Title: Water-soluble metabolites in human prostate cancer versus matched benign adjacent tissue (positive mode)

Prostate cancer tissue and benign tissue from next to the same tumours were collected frozen from African American and European American patients. Aqueous extracts were measured with a targeted HILIC triple-quadrupole panel of central-metabolism compounds. Cystathionine is an intermediate of the transsulfuration pathway, which converts homocysteine to cysteine.

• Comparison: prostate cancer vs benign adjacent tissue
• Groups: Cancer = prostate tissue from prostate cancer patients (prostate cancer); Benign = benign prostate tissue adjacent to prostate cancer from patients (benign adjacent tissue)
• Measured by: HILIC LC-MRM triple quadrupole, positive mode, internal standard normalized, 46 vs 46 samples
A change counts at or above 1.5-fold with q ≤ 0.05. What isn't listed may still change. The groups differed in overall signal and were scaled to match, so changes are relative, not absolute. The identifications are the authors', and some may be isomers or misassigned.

Of 106 compounds tested, 4 were higher and none lower in “Cancer” than in “Benign”.

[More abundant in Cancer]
• Cystathionine	2.4-fold, 35/46 agree, q=0.04
• Gly-Leu	2-fold, 37/46 agree, q=0.003
• N-Acetylglutamine	2-fold, 37/46 agree, q=0.003
• N-Acetyllysine	1.7-fold, 37/46 agree, q=0.003

The metabolites higher in tumour include cystathionine, the dipeptide Gly-Leu and two acetylated amino acids, N-acetylglutamine and N-acetyllysine. None of these changes is larger than about 2.4-fold. Tumour samples contain stroma and benign glands, and the benign tissue next to a tumour may carry field effects, so the contrast is between mixed tissues.